# Plasmodium falciparum PF3D7_0512200 (Glutathione synthetase)

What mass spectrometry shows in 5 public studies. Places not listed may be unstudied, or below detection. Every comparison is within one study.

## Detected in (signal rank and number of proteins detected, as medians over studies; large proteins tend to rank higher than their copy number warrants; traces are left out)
asexual blood stage (Plasmodium falciparum with Homo sapiens) [no. 740 of 5900 (1 study)]
stage V gametocytes [no. 640 of 2300 (1 study)]
cultured cells [no. 1300 of 3800 (2 studies, 1200 to 1400)]
cultured cells (Plasmodium falciparum with Homo sapiens) [no. 1500 of 2600 (1 study)]